== ERCC2, General transcription and DNA repair factor IIH helicase subunit XPD in Homo sapiens (entries 1 to 221 of 442) ==

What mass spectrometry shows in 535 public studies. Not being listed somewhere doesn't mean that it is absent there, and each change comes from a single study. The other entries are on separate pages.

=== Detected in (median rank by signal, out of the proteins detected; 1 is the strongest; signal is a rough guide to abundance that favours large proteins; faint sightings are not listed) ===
* tonsil | no. 570 of 5000 (1 study)
* MEL202 R625G-DEG cells | no. 1200 of 7900 (1 study)
* D283 Med cells | no. 1500 of 9600 (1 study)
* TEX cells | no. 1500 of 6800 (1 study)
* U1 cells (Homo sapiens with Human immunodeficiency virus 1) | no. 1500 of 6400 (1 study)
* JeKo-1 cells | no. 1600 of 5500 (1 study)
* Hep3B2.1-7 cells | no. 1700 of 6600 (1 study)
* 1BR3-hTERT cells | no. 1800 of 7400 (1 study)
* A-498 cells | no. 1800 of 7400 (1 study)
* SNU-423 cells | no. 1800 of 6600 (1 study)
* NCI-H929 cells | no. 2100 of 8500 (1 study)
* RC-K8 cells | no. 2100 of 7800 (1 study)
* trophectoderm-like cells | no. 2200 of 8600 (1 study)
* giant cell tumor of bone cells | no. 2000 of 7000 (1 study)
* pheochromocytoma cells | no. 1400 of 3600 (1 study)
* KYSE-270 cells | no. 2200 of 8300 (1 study)
* T2 cells | no. 1700 of 4700 (1 study)
* vertebra bone marrow | no. 1800 of 5400 (1 study)
* BLM cells | no. 2200 of 7700 (1 study)
* OCI-Ly1 cells | no. 2200 of 7900 (1 study)
* bone marrow mesenchymal stem cells | no. 2100 of 7100 (1 study)
* LM2 cells | no. 2100 of 7400 (1 study)
* TIG-3 cells | no. 2000 of 6700 (1 study)
* HL-60 cells | no. 1900 of 5700 (3 studies, 1300 to 2500)
* HFFF2 cells (Homo sapiens with Human betaherpesvirus 5) | no. 2100 of 6800 (1 study)
* NCI-H1568 cells | no. 2200 of 7200 (1 study)
* PSN1 cells | no. 2500 of 8900 (1 study)
* ovarian clear cell carcinoma cells | no. 2100 of 6100 (1 study)
* valve interstitial cells | no. 2300 of 7600 (1 study)
* T24 cells | no. 2400 of 7700 (2 studies, 980 to 3800)
* N/TERT-1 keratinocytes | no. 2300 of 6900 (1 study)
* cultured breast cell line | no. 2300 of 6900 (1 study)
* SU.86.86 cells | no. 2500 of 7900 (1 study)
* JJN-3 cells | no. 2600 of 8400 (1 study)
* UT-7 cells | no. 2200 of 5900 (1 study)
* osteosarcoma cells | no. 2400 of 7100 (1 study)
* MM6 cells | no. 2200 of 5900 (1 study)
* osteoblasts | no. 2400 of 7100 (1 study)
* 92-1 cells | no. 1600 of 2900 (1 study)
* GP2d cells | no. 2300 of 6200 (1 study)
* H1299 cells | no. 2500 of 7300 (3 studies, 2500 to 4300)
* 143B cells | no. 2000 of 4500 (1 study)
* MIA PaCa-2 cells | no. 2300 of 6100 (8 studies, middle half 1900 to 2700)
* LS180 cells | no. 3100 of 11000 (1 study)
* K562 cells | no. 2300 of 6200 (20 studies, middle half 1900 to 3400)
* PLB-985 cells | no. 2300 of 5900 (1 study)
* embryonic stem cells | no. 2500 of 7200 (5 studies, 2200 to 5000)
* KM12 cells | no. 2400 of 6700 (1 study)
* NALM-6 cells | no. 2700 of 8100 (1 study)
* SW1990 cells | no. 2500 of 7000 (1 study)
* HMC3 cells | no. 2700 of 8100 (2 studies, 2400 to 3000)
* HT-1080 cells | no. 2700 of 8200 (3 studies, 2100 to 3400)
* ARPE-19 cells | no. 2800 of 8300 (1 study)
* OV81.2 cells | no. 2600 of 7200 (1 study)
* RKO cells | no. 2500 of 6500 (6 studies, 780 to 3300)
* acute myeloid leukemia cells | no. 2000 of 4300 (1 study)
* induced pluripotent stem cells | no. 2700 of 7800 (12 studies, middle half 2500 to 3200)
* Mono-Mac-6 cells | no. 2400 of 6000 (1 study)
* MEG-01 cells | no. 2700 of 7300 (2 studies, 2300 to 3000)
* kidney tubular epithelial cells | no. 3000 of 9200 (1 study)
* U937 cells | no. 2400 of 5800 (5 studies, 1400 to 2600)
* HEL92.1.7 cells | no. 2400 of 5800 (1 study)
* KG-1a cells | no. 2500 of 6000 (1 study)
* OCI-AML3 cells | no. 2100 of 4300 (3 studies, 1500 to 2800)
* DLD-1 cells | no. 2800 of 7800 (4 studies, 1100 to 4500)
* HCT116 cells | no. 2600 of 6500 (20 studies, middle half 2200 to 3300)
* 22Rv1 cells | no. 2700 of 7000 (2 studies, 1600 to 3800)
* pancreatic cancer cells | no. 2700 of 7000 (2 studies, 2400 to 3000)
* Kasumi-1 cells | no. 2200 of 4500 (3 studies, 1500 to 2300)
* DAOY cells | no. 2700 of 7000 (1 study)
* SUM159PT cells | no. 2500 of 6000 (4 studies, 2400 to 2800)
* Calu-3 cells (Homo sapiens with Severe acute respiratory syndrome coronavirus 2) | no. 2800 of 7400 (4 studies, 2600 to 3400)
* HT-29 cells | no. 3000 of 8300 (4 studies, 2000 to 3800)
* SNU-C5 cells (Homo sapiens with Escherichia coli) | no. 3100 of 9100 (1 study)
* MDA-MB-231 cells | no. 2500 of 5700 (19 studies, middle half 2300 to 3300)
* Merkel cell carcinoma xenograft tumor (Homo sapiens with Mus musculus) | no. 3400 of 11000 (1 study)
* fibroblasts (Homo sapiens with Human betaherpesvirus 5) | no. 2700 of 6900 (1 study)
* 293T cells | no. 2900 of 7600 (1 study)
* cultured cancer cells | no. 3000 of 8300 (1 study)
* MOLM-13 cells | no. 2900 of 7600 (2 studies, 2400 to 3400)
* OCI-AML5 cells | no. 2600 of 5900 (1 study)
* SNU-C5 cells | no. 3000 of 8000 (1 study)
* EA.hy926 cells | no. 3000 of 7900 (2 studies, 1800 to 4200)
* 293T cells (Homo sapiens with Severe acute respiratory syndrome coronavirus 2) | no. 2900 of 7600 (1 study)
* mesangial cells | no. 2800 of 6800 (1 study)
* prostate cancer cells | no. 3300 of 9600 (1 study)
* LNCaP cells | no. 2700 of 6400 (4 studies, 2100 to 3800)
* pluripotent stem cells | no. 2500 of 5600 (1 study)
* colorectal cancer organoids | no. 2700 of 6200 (1 study)
* U2OS cells | no. 2900 of 7000 (10 studies, middle half 2300 to 3700)
* KBM-7 cells | no. 3000 of 7500 (1 study)
* KG-1 cells | no. 2700 of 6000 (1 study)
* HCCLM3 cells | no. 2600 of 5800 (1 study)
* AML cells | no. 2600 of 5800 (4 studies, 1800 to 4300)
* testis | no. 2600 of 5700 (1 study)
* embryoid bodies | no. 2900 of 7200 (1 study)
* fibroblasts | no. 2900 of 7000 (4 studies, 1800 to 3300)
* foreskin fibroblasts | no. 2900 of 7200 (1 study)
* WM239A cells | no. 2900 of 7200 (1 study)
* HepG2 cells | no. 3000 of 7700 (13 studies, middle half 2400 to 3800)
* GAMG cells | no. 2900 of 7000 (2 studies, 2600 to 3200)
* Flp-In T-REx 293 cells | no. 3200 of 8300 (1 study)
* cholangiocytes | no. 3000 of 7500 (1 study)
* OCI-AML2 cells | no. 2500 of 5200 (2 studies, 2300 to 2800)
* THP-1 cells | no. 2700 of 5900 (11 studies, middle half 2400 to 3500)
* U251 cells | no. 2600 of 5400 (1 study)
* MCF-7 cells | no. 2900 of 6700 (16 studies, middle half 2400 to 3400)
* cervical squamous cell carcinoma cells | no. 2800 of 6300 (1 study)
* ME-1 cells | no. 2700 of 5800 (1 study)
* SK-MEL-28 cells | no. 3700 of 11000 (1 study)
* SIG-M5 cells | no. 2700 of 5800 (1 study)
* LNCaP AI cells | no. 2900 of 6700 (1 study)
* MCF7 and T47D cells | no. 3000 of 7400 (1 study)
* NB4 cells | no. 2700 of 6000 (1 study)
* NB1 cells | no. 3200 of 8300 (2 studies, 2100 to 4300)
* cultured adipocytes | no. 2800 of 6000 (1 study)
* iPSC-derived endothelial cells | no. 2900 of 6700 (1 study)
* glioblastoma cells | no. 3300 of 8700 (2 studies, 3100 to 3600)
* EOL-1 cells | no. 2700 of 5900 (1 study)
* melanoma | no. 3100 of 7400 (2 studies, 1900 to 4200)
* HFFF2 cells | no. 2900 of 6700 (1 study)
* U-87 MG cells | no. 3200 of 7900 (2 studies)
* umbilical vein endothelial cells | no. 2800 of 5900 (2 studies, 2600 to 3000)
* Jurkat cells | no. 3000 of 7100 (10 studies, middle half 2700 to 3500)
* SET-2 cells | no. 2800 of 5900 (1 study)
* Calu-3 cells | no. 3100 of 7400 (2 studies, 2800 to 3400)
* OVCAR-3 cells | no. 3400 of 8700 (2 studies, 2800 to 3900)
* HEK293 cells | no. 3100 of 7100 (26 studies, middle half 2400 to 3500)
* PL-21 cells | no. 2800 of 5700 (1 study)
* hTERT RPE-1 cells | no. 3200 of 7800 (2 studies, 2400 to 4100)
* Ramos cells | no. 3000 of 6600 (3 studies, 2900 to 3700)
* A2780 cells | no. 3200 of 7600 (2 studies, 2700 to 3700)
* MDA-MB-231-LM2 cells | no. 2700 of 5600 (1 study)
* K029A cells | no. 3000 of 6600 (1 study)
* stem cell-derived cerebral organoids | no. 2700 of 5600 (1 study)
* Huh7 cells (Homo sapiens with Severe acute respiratory syndrome coronavirus 2) | no. 3200 of 7600 (1 study)
* HEK293 Flp-In cells | no. 3400 of 8400 (1 study)
* lung endothelial cells | no. 3400 of 8500 (1 study)
* cancer cell lines | no. 3100 of 6900 (2 studies, 2700 to 3500)
* Caco-2 cells | no. 3100 of 6800 (3 studies, 1000 to 3200)
* kidney endothelial cells | no. 3400 of 8500 (1 study)
* MRC-5 cells (Homo sapiens with Simian adenovirus Y25 with Severe acute respiratory syndrome coronavirus 2) | no. 2900 of 5900 (1 study)
* medulloblastoma tumor | no. 3400 of 8300 (1 study)
* ML-2 cells | no. 2800 of 5800 (1 study)
* MRC-5 cells | no. 2900 of 5900 (1 study)
* LS174T cells | no. 2900 of 6000 (1 study)
* COR-L24 cells | no. 3500 of 8500 (1 study)
* MOLT-4 cells | no. 2800 of 5600 (2 studies, 2600 to 3000)
* SK-BR-3 cells | no. 2800 of 5600 (1 study)
* fibroblasts (Homo sapiens with Murine respirovirus) | no. 3200 of 7300 (1 study)
* gastric cancer cell lines | no. 3300 of 7500 (1 study)
* Panc 10.05 cells | no. 2800 of 5500 (1 study)
* midbrain organoids | no. 3000 of 6300 (1 study)
* SK-MEL-147 cells | no. 3400 of 8000 (1 study)
* HaCaT cells | no. 3500 of 8400 (3 studies, 3300 to 4300)
* HEK293T cells (Homo sapiens with Severe acute respiratory syndrome coronavirus 2) | no. 2700 of 5200 (1 study)
* VCaP cells | no. 3200 of 7100 (1 study)
* liver sinusoidal endothelial cells | no. 3100 of 6800 (1 study)
* brain endothelial cells | no. 3500 of 8500 (1 study)
* H460 cells | no. 3100 of 6500 (1 study)
* RS4;11 cells | no. 2900 of 5800 (1 study)
* NCI-H660 cells | no. 3700 of 9500 (1 study)
* GSC456 glioblastoma stem cells | no. 3200 of 7000 (1 study)
* hepatic stellate cells | no. 3100 of 6400 (1 study)
* OE33 cells | no. 2800 of 5500 (1 study)
* MDA-MB-468 cells | no. 3100 of 6700 (3 studies, 2900 to 3300)
* AGS cells | no. 2800 of 5300 (3 studies, 2500 to 3200)
* Ewing sarcoma xenograft tumors (Homo sapiens with Mus musculus) | no. 2900 of 5600 (1 study)
* cancer-associated fibroblasts | no. 3200 of 6700 (2 studies, 3100 to 3200)
* OV231 cells | no. 3300 of 7200 (1 study)
* KM12L4a cells | no. 2900 of 5600 (1 study)
* bronchial epithelial cells (Homo sapiens with Severe acute respiratory syndrome-related coronavirus) | no. 2800 of 5400 (1 study)
* neural stem cells | no. 3600 of 8400 (2 studies, 2500 to 4600)
* MAST109 cells | no. 3600 of 8700 (1 study)
* T-REx-293 cells | no. 3700 of 8900 (1 study)
* AsPC-1 cells | no. 3200 of 6700 (1 study)
* dermal microvascular endothelial cells | no. 3200 of 6700 (2 studies, 2600 to 3800)
* AC16 cells | no. 3100 of 6500 (2 studies, 2700 to 3500)
* iPSC-derived astrocytes (Homo sapiens with JC polyomavirus) | no. 3400 of 7600 (1 study)
* SaOS-2 cells | no. 3300 of 7000 (1 study)
* retinal pigment epithelium | no. 3300 of 7100 (1 study)
* SK-HEP-1 cells | no. 2400 of 3600 (1 study)
* cardiac endothelial cells | no. 3600 of 8400 (1 study)
* Huh7 cells | no. 3400 of 7500 (8 studies, middle half 3100 to 4100)
* A431 cells | no. 3500 of 8000 (2 studies, 3200 to 3900)
* KCNR cells | no. 3700 of 8700 (1 study)
* renal proximal tubular epithelial cells (Homo sapiens with BK polyomavirus) | no. 3400 of 7500 (1 study)
* Mast97 cells | no. 3700 of 8700 (1 study)
* Flp-In 293 cells | no. 3500 of 7700 (1 study)
* NCI-H292 cells | no. 3100 of 6000 (1 study)
* pelvis bone marrow | no. 2900 of 5500 (1 study)
* A549 cells (Homo sapiens with Influenza A virus) | no. 3700 of 8800 (2 studies, 3300 to 4200)
* HFFF-TERT fibroblasts (Homo sapiens with Human betaherpesvirus 5) | no. 3300 of 7000 (2 studies, 3100 to 3500)
* BT-20 cells | no. 3600 of 8100 (1 study)
* SCC13 cells | no. 2700 of 4400 (1 study)
* glioma stem cells | no. 3700 of 8500 (2 studies, 2600 to 4800)
* renal proximal tubular epithelial cells | no. 3500 of 7500 (1 study)
* SCaBER cells | no. 3000 of 5400 (1 study)
* HUVEC | no. 3500 of 7500 (4 studies, 2700 to 3900)
* endothelial colony forming cells | no. 3700 of 8300 (1 study)
* OECM-1 cells | no. 3300 of 6700 (1 study)
* keratinocytes | no. 2800 of 4900 (1 study)
* mobilized peripheral blood CD34+ cells | no. 3700 of 8300 (1 study)
* iPSC-derived macrophages | no. 3900 of 9100 (1 study)
* skin tumor | no. 3300 of 6500 (1 study)
* SD-1 cells | no. 3100 of 5700 (1 study)
* CD8+ CAR-T cells | no. 3300 of 6400 (1 study)
* induced neurons | no. 3600 of 7600 (3 studies, 3600 to 4800)
* leukemic stem/progenitor cells | no. 3600 of 7800 (1 study)
* iPSC-derived retinal pigment epithelium | no. 3600 of 7600 (1 study)
* MelJuSo cells | no. 3400 of 6700 (1 study)
* HepAD38 cells | no. 2700 of 4400 (1 study)
* aortic endothelial cells | no. 3800 of 8600 (1 study)
* Huh7 cells (Homo sapiens with MERS coronavirus) | no. 3400 of 6900 (1 study)
* iPSC-derived cardiomyocytes | no. 3900 of 8800 (2 studies, 3200 to 4500)
* A549 cells (Homo sapiens with Human adenovirus C serotype 5) | no. 3100 of 5600 (1 study)
* skull bone marrow | no. 2700 of 4300 (1 study)
* HEK293T cells | no. 3300 of 6400 (26 studies, middle half 2800 to 3600)
* MV4-11 cells | no. 3500 of 7000 (4 studies, 2600 to 4500)
* SKM-1 cells | no. 3200 of 6000 (1 study)
* iPSC-derived neural cells | no. 3800 of 8300 (1 study)